== pheT – phenylalanine--tRNA ligase beta subunit in Haloferax volcanii ==

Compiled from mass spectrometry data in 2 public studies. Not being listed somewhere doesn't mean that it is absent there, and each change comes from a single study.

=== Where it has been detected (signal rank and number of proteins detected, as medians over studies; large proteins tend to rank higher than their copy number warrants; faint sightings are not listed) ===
- cultured cells [#230 of 2200 (1 study)]

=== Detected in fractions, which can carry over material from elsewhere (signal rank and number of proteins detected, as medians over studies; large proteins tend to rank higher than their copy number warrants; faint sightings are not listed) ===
- cultured cells, soluble fraction [#470 of 2200 (1 study)]
- cultured cells, membranes [#670 of 2200 (1 study)]